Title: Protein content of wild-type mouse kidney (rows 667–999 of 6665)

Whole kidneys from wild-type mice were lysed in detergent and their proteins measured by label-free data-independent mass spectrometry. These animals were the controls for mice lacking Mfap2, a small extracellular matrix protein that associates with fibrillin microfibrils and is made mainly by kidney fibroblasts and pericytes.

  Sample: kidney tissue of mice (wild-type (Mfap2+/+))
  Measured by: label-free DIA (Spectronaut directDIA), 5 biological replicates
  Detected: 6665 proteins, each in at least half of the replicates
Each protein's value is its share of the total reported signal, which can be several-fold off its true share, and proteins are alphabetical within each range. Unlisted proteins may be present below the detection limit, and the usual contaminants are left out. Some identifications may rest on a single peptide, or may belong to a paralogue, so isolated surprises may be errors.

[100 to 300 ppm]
Aadac (Arylacetamide deacetylase); Abracl (Costars family protein ABRACL); Acaa1b (3-ketoacyl-CoA thiolase B, peroxisomal); Acad11 (Acyl-CoA dehydrogenase family member 11); Acat2 (Acetyl-CoA acetyltransferase, cytosolic); Acnat2 (Acyl-coenzyme A amino acid N-acyltransferase 2); Acp6 (Lysophosphatidic acid phosphatase type 6); Acsf2 (Medium-chain acyl-CoA ligase ACSF2, mitochondrial); Acss2 (Acetyl-coenzyme A synthetase, cytoplasmic); Actr1b (Beta-centractin); Acy1 (Aminoacylase-1); Add1 (Alpha-adducin); Adhfe1 (Hydroxyacid-oxoacid transhydrogenase, mitochondrial); Adk (Adenosine kinase); Agps (Alkyldihydroxyacetonephosphate synthase, peroxisomal); Agt (Angiotensinogen); Akap12 (A-kinase anchor protein 12).
Aldh1l2 (Mitochondrial 10-formyltetrahydrofolate dehydrogenase); Aldh3a2 (Aldehyde dehydrogenase family 3 member A2); Aldh5a1 (Succinate-semialdehyde dehydrogenase, mitochondrial); Alpl (Alkaline phosphatase, tissue-nonspecific isozyme); Amt (Aminomethyltransferase, mitochondrial); Ap1b1 (AP-1 complex subunit beta-1); Ap2b1 (AP-2 complex subunit beta); Apeh (Acylamino-acid-releasing enzyme); Apoe (Apolipoprotein E); Apool (MICOS complex subunit Mic27); Aprt (Adenine phosphoribosyltransferase); Arhgdib (Rho GDP-dissociation inhibitor 2); Arl1 (ADP-ribosylation factor-like protein 1); Arpc1b (Actin-related protein 2/3 complex subunit 1B); Arpc2 (Actin-related protein 2/3 complex subunit 2); Atic (Bifunctional purine biosynthesis protein ATIC); Atp11a (Phospholipid-transporting ATPase IH).
Atp5mc2/Atp5mc3/Atp5mc1 (ATP synthase F(0) complex subunit C2, mitochondrial); Atp6v1c1 (V-type proton ATPase subunit C 1); Atp6v1f (V-type proton ATPase subunit F); Auh (Methylglutaconyl-CoA hydratase, mitochondrial); Bcam (Basal cell adhesion molecule); Bdh1 (D-beta-hydroxybutyrate dehydrogenase, mitochondrial); Bzw1 (eIF5-mimic protein 2); Cabs1 (Calcium-binding and spermatid-specific protein 1); Cand1 (Cullin-associated NEDD8-dissociated protein 1); Cap1 (Adenylyl cyclase-associated protein 1); Capg (Macrophage-capping protein); Cast (Calpastatin); Cavin1 (Caveolae-associated protein 1); Cct2 (T-complex protein 1 subunit beta); Cct3 (T-complex protein 1 subunit gamma); Cct4 (T-complex protein 1 subunit delta); Cct5 (T-complex protein 1 subunit epsilon).
Cdc37 (Hsp90 co-chaperone Cdc37); Cdh1 (Cadherin-1); Cep350 (Centrosome-associated protein 350); Ces1c (Carboxylesterase 1C); Clpp (ATP-dependent Clp protease proteolytic subunit, mitochondrial); Clta (Clathrin light chain A); Cltrn (Collectrin); Clvs2 (Clavesin-2); Cmbl (Carboxymethylenebutenolidase homolog); Comtd1 (Catechol O-methyltransferase domain-containing protein 1); Copb1 (Coatomer subunit beta); Cope (Coatomer subunit epsilon); Coq9 (Ubiquinone biosynthesis protein COQ9, mitochondrial); Cotl1 (Coactosin-like protein); Cpox (Oxygen-dependent coproporphyrinogen-III oxidase, mitochondrial); Cryab (Alpha-crystallin B chain); Ctnna1 (Catenin alpha-1).
Cubn (Cubilin); Cyp2e1 (Cytochrome P450 2E1); Dars1 (Aspartate--tRNA ligase, cytoplasmic); Dctn2 (Dynactin subunit 2); Ddah2 (Putative hydrolase DDAH2); Ddc (Aromatic-L-amino-acid decarboxylase); Ddx1 (ATP-dependent RNA helicase DDX1); Ddx39b (Spliceosome RNA helicase Ddx39b); Ddx3x (ATP-dependent RNA helicase DDX3X); Ddx6 (Probable ATP-dependent RNA helicase DDX6); Dhfr (Dihydrofolate reductase); Dnaja2 (DnaJ homolog subfamily A member 2); Dnm2 (Dynamin-2); Dnpep (Aspartyl aminopeptidase); Dpp4 (Dipeptidyl peptidase 4); Dync1i2 (Cytoplasmic dynein 1 intermediate chain 2); Dynlrb1 (Dynein light chain roadblock-type 1).
Echdc3 (Enoyl-CoA hydratase domain-containing protein 3, mitochondrial); Eif1b (Eukaryotic translation initiation factor 1b); Eif2s2 (Eukaryotic translation initiation factor 2 subunit 2); Eif3b (Eukaryotic translation initiation factor 3 subunit B); Eif3d (Eukaryotic translation initiation factor 3 subunit D); Eif3h (Eukaryotic translation initiation factor 3 subunit H); Eif4a2 (Eukaryotic initiation factor 4A-II); Eif4b (Eukaryotic translation initiation factor 4B); Eif5a (Eukaryotic translation initiation factor 5A-1); Eml2 (Echinoderm microtubule-associated protein-like 2); Epb41l3 (Band 4.1-like protein 3); Ephx1 (Epoxide hydrolase 1); Eprs1 (Bifunctional glutamate/proline--tRNA ligase); Farsb (Phenylalanine--tRNA ligase beta subunit); Fasn (Fatty acid synthase); Fech (Ferrochelatase, mitochondrial); Fetub (Fetuin-B).
Fhad1 (Forkhead-associated domain-containing protein 1); Fis1 (Mitochondrial fission 1 protein); Fkbp5 (Peptidyl-prolyl cis-trans isomerase FKBP5); Fmo1 (Flavin-containing monooxygenase 1); Fmo2 (Dimethylaniline monooxygenase [N-oxide-forming] 2); Folh1 (Glutamate carboxypeptidase 2); Fubp1 (Far upstream element-binding protein 1); G3bp1 (Ras GTPase-activating protein-binding protein 1); Gars1 (Glycine--tRNA ligase); Gas2 (Growth arrest-specific protein 2); Gdi1 (Rab GDP dissociation inhibitor alpha); Gipc2 (PDZ domain-containing protein GIPC2); Glrx (Glutaredoxin-1); Glrx3 (Glutaredoxin-3); Glul (Glutamine synthetase); Gmfb (Glia maturation factor beta); Gnai2 (Guanine nucleotide-binding protein G(i) subunit alpha-2).
Gnas (Guanine nucleotide-binding protein G(s) subunit alpha isoforms short); Gsta1 (Glutathione S-transferase A1); Gstm7 (Glutathione S-transferase Mu 7); Gstt1 (Glutathione S-transferase theta-1); Gstt2 (Glutathione S-transferase theta-2); H1-2 (Histone H1.2); H2bc7/H2bc14/H2bc3/… (Histone H2B type 1-F/J/L); H4c1 (Histone H4); Hagh (Hydroxyacylglutathione hydrolase, mitochondrial); Havcr1 (Hepatitis A virus cellular receptor 1 homolog); Hdgf (Hepatoma-derived growth factor); Hexb (Beta-hexosaminidase subunit beta); Hgd (Homogentisate 1,2-dioxygenase); Hk2 (Hexokinase-2); Hp1bp3 (Heterochromatin protein 1-binding protein 3); Hprt1 (Hypoxanthine-guanine phosphoribosyltransferase); Hsd11b2 (11-beta-hydroxysteroid dehydrogenase type 2).
Hsd17b11 (Estradiol 17-beta-dehydrogenase 11); Hsd3b4 (NADPH-dependent 3-keto-steroid reductase Hsd3b4); Hspa4 (Heat shock 70 kDa protein 4); Hspb1 (Heat shock protein beta-1); Hsph1 (Heat shock protein 105 kDa); Hyou1 (Hypoxia up-regulated protein 1); Iars2 (Isoleucine--tRNA ligase, mitochondrial); Ide (Insulin-degrading enzyme); Igfbp7 (Insulin-like growth factor-binding protein 7); Iqgap1 (Ras GTPase-activating-like protein IQGAP1); Itga6 (Integrin alpha-6); Khsrp (Far upstream element-binding protein 2); Kif5b (Kinesin-1 heavy chain); Kmo (Kynurenine 3-monooxygenase); Kng1 (Kininogen-1); Kpnb1 (Importin subunit beta-1); Krt19 (Keratin, type I cytoskeletal 19).
Krt20 (Keratin, type I cytoskeletal 20); Lars1 (Leucine--tRNA ligase, cytoplasmic); Lcn2 (Neutrophil gelatinase-associated lipocalin); Ldhc (L-lactate dehydrogenase C chain); Lgals3 (Galectin-3); Lmnb2 (Lamin-B2); Lpcat3 (Lysophospholipid acyltransferase 5); Lrba (Lipopolysaccharide-responsive and beige-like anchor protein); Lrpap1 (Alpha-2-macroglobulin receptor-associated protein); M6pr (Cation-dependent mannose-6-phosphate receptor); Map4 (Microtubule-associated protein 4); Mapk1 (Mitogen-activated protein kinase 1); Mapk3 (Mitogen-activated protein kinase 3); Mat2a (S-adenosylmethionine synthase isoform type-2); Miox (Inositol oxygenase); Mlec (Malectin); Mpdu1 (Mannose-P-dolichol utilization defect 1 protein).
Mpp1 (55 kDa erythrocyte membrane protein); Mpv17l (Mpv17-like protein); mt-Co3 (Cytochrome c oxidase subunit 3); Mtap (S-methyl-5'-thioadenosine phosphorylase); Mug1 (Murinoglobulin-1); Mup20 (Major urinary protein 20); Myh11 (Myosin-11); Myh14 (Myosin-14); Myl12b (Myosin regulatory light chain 12B); Myl6b (Myosin light chain 6B); Mylk (Myosin light chain kinase, smooth muscle); Nadk2 (NAD kinase 2, mitochondrial); Nampt (Nicotinamide phosphoribosyltransferase); Naxd (ATP-dependent (S)-NAD(P)H-hydrate dehydratase); Nceh1 (Neutral cholesterol ester hydrolase 1); Ndufa11 (NADH dehydrogenase [ubiquinone] 1 alpha subcomplex subunit 11); Ndufa13 (NADH dehydrogenase [ubiquinone] 1 alpha subcomplex subunit 13).
Ndufb2 (NADH dehydrogenase [ubiquinone] 1 beta subcomplex subunit 2, mitochondrial); Ndufc2 (NADH dehydrogenase [ubiquinone] 1 subunit C2); Ndufs5 (NADH dehydrogenase [ubiquinone] iron-sulfur protein 5); Ndufs6 (NADH dehydrogenase [ubiquinone] iron-sulfur protein 6, mitochondrial); Ndufs7 (NADH dehydrogenase [ubiquinone] iron-sulfur protein 7, mitochondrial); Nectin1 (Nectin-1); Nit1 (Deaminated glutathione amidase); Nme1 (Nucleoside diphosphate kinase A); Nono (Non-POU domain-containing octamer-binding protein); Npepps (Puromycin-sensitive aminopeptidase); Nucb1 (Nucleobindin-1); Nudc (Nuclear migration protein nudC); Opa1 (Dynamin-like GTPase OPA1, mitochondrial); Osbp (Oxysterol-binding protein 1); Pabpc1 (Polyadenylate-binding protein 1); Pacsin2 (Protein kinase C and casein kinase substrate in neurons protein 2); Pafah1b1 (Platelet-activating factor acetylhydrolase IB subunit beta).
Paics (Bifunctional phosphoribosylaminoimidazole carboxylase/phosphoribosylaminoimidazole succinocarboxamide synthetase); Pak2 (Serine/threonine-protein kinase PAK 2); Palm (Paralemmin-1); Pals2 (Protein PALS2); Pcbp2 (Poly(rC)-binding protein 2); Pdcd6ip (Programmed cell death 6-interacting protein); Pdia4 (Protein disulfide-isomerase A4); Pepd (Xaa-Pro dipeptidase); Pgm3 (Phosphoacetylglucosamine mutase); Pgp (Glycerol-3-phosphate phosphatase); Pgrmc1 (Membrane-associated progesterone receptor component 1); Pklr (Pyruvate kinase PKLR); Plac8 (Placenta-specific gene 8 protein); Plec (Plectin); Plg (Plasminogen); Plpbp (Pyridoxal phosphate homeostasis protein); Pmpca (Mitochondrial-processing peptidase subunit alpha).
Pnp (Purine nucleoside phosphorylase); Ppa1 (Inorganic pyrophosphatase); Ppcs (Phosphopantothenate--cysteine ligase); Ppp1cb (Serine/threonine-protein phosphatase PP1-beta catalytic subunit); Prodh (Proline dehydrogenase 1, mitochondrial); Prodh2 (Hydroxyproline dehydrogenase); Psma1 (Proteasome subunit alpha type-1); Psma3 (Proteasome subunit alpha type-3); Psma6 (Proteasome subunit alpha type-6); Psma7 (Proteasome subunit alpha type-7); Psmb7 (Proteasome subunit beta type-7); Psmd11 (26S proteasome non-ATPase regulatory subunit 11); Psmd12 (26S proteasome non-ATPase regulatory subunit 12); Psmd3 (26S proteasome non-ATPase regulatory subunit 3); Psmd6 (26S proteasome non-ATPase regulatory subunit 6); Psmd7 (26S proteasome non-ATPase regulatory subunit 7); Ptges3 (Prostaglandin E synthase 3).
Ptgr2 (Prostaglandin reductase 2); Purb (Transcriptional regulator protein Pur-beta); Pxmp4 (Peroxisomal membrane protein 4); Pygb (Glycogen phosphorylase, brain form); Rab14 (Ras-related protein Rab-14); Ralb (Ras-related protein Ral-B); Ralbp1 (RalA-binding protein 1); Rap1b (Ras-related protein Rap-1b); Renbp (N-acylglucosamine 2-epimerase); Retsat (All-trans-retinol 13,14-reductase); Ripply1 (Protein ripply1); Rpl10 (Large ribosomal subunit protein uL16); Rpl10a (Large ribosomal subunit protein uL1); Rpl12 (Large ribosomal subunit protein uL11); Rpl15 (Large ribosomal subunit protein eL15); Rpl23a (Large ribosomal subunit protein uL23); Rpl30 (Large ribosomal subunit protein eL30).
Rpl5 (Large ribosomal subunit protein uL18); Rpl6 (Large ribosomal subunit protein eL6); Rpn1 (Dolichyl-diphosphooligosaccharide--protein glycosyltransferase subunit 1); Rpn2 (Dolichyl-diphosphooligosaccharide--protein glycosyltransferase subunit 2); Rps10 (Small ribosomal subunit protein eS10); Rps15 (Small ribosomal subunit protein uS19); Rps17 (Small ribosomal subunit protein eS17); Rps19 (Small ribosomal subunit protein eS19); Rps20 (Small ribosomal subunit protein uS10); Rps23 (Small ribosomal subunit protein uS12); Rps25 (Small ribosomal subunit protein eS25); Rps26 (Small ribosomal subunit protein eS26); Rps3a (Small ribosomal subunit protein eS1); Rps9 (Small ribosomal subunit protein uS4); Rrbp1 (Ribosome-binding protein 1); Rsu1 (Ras suppressor protein 1); Saa1 (Serum amyloid A-1 protein).
Saa2 (Serum amyloid A-2 protein); Samm50 (Sorting and assembly machinery component 50 homolog); Sars1 (Serine--tRNA ligase, cytoplasmic); Sec31a (Protein transport protein Sec31A); Septin11 (Septin-11); Septin2 (Septin-2); Septin4 (Septin-4); Septin7 (Septin-7); Serpina1d (Alpha-1-antitrypsin 1-4); Set (Protein SET); Sfxn3 (Sideroflexin-3); Sgip1 (SH3-containing GRB2-like protein 3-interacting protein 1); Sh3bgrl3 (SH3 domain-binding glutamic acid-rich-like protein 3); Slc12a1 (Solute carrier family 12 member 1); Slc22a2 (Solute carrier family 22 member 2); Slc25a1 (Tricarboxylate transport protein, mitochondrial); Slc25a42 (Mitochondrial coenzyme A transporter SLC25A42).
Slc47a1 (Multidrug and toxin extrusion protein 1); Slc47a2 (Multidrug and toxin extrusion protein 2); Smpdl3a (Cyclic GMP-AMP phosphodiesterase SMPDL3A); Snd1 (Staphylococcal nuclease domain-containing protein 1); Snrpd2 (Small nuclear ribonucleoprotein Sm D2); Snx5 (Sorting nexin-5); Snx6 (Sorting nexin-6); Sri (Sorcin); Srsf1 (Serine/arginine-rich splicing factor 1); Srxn1 (Sulfiredoxin-1); Ssr1 (Translocon-associated protein subunit alpha); Stx7 (Syntaxin-7); Suclg1 (Succinate--CoA ligase [ADP/GDP-forming] subunit alpha, mitochondrial); Sugct (Succinyl-CoA:glutarate CoA-transferase); Sult1c2 (Sulfotransferase 1C2); Tax1bp3 (Tax1-binding protein 3); Tbca (Tubulin-specific chaperone A).
Tcp1 (T-complex protein 1 subunit alpha); Tecr (Very-long-chain enoyl-CoA reductase); Thnsl2 (Threonine synthase-like 2); Timm9 (Mitochondrial import inner membrane translocase subunit Tim9); Tjp1 (Tight junction protein 1); Tlr13 (Toll-like receptor 13); Tmem14c (Transmembrane protein 14C); Tmt1b (Thiol S-methyltransferase TMT1B); Tpd52 (Tumor protein D52); Tpk1 (Thiamine pyrophosphokinase 1); Tpmt (Thiopurine S-methyltransferase); Tpt1 (Translationally-controlled tumor protein); Tsr2 (Pre-rRNA-processing protein TSR2 homolog); Tst (Thiosulfate sulfurtransferase); Twf1 (Twinfilin-1); Uap1l1 (UDP-N-acetylhexosamine pyrophosphorylase-like protein 1); Uba2 (SUMO-activating enzyme subunit 2).
Ubxn1 (UBX domain-containing protein 1); Ugt3a1 (UDP-glucuronosyltransferase 3A1); Umod (Uromodulin); Uso1 (General vesicular transport factor p115); Vars1 (Valine--tRNA ligase); Vdac3 (Non-selective voltage-gated ion channel VDAC3); Vmn2r1 (Vomeronasal type-2 receptor 1); Vtn (Vitronectin); Wdr1 (WD repeat-containing protein 1); Zbtb18 (Zinc finger and BTB domain-containing protein 18).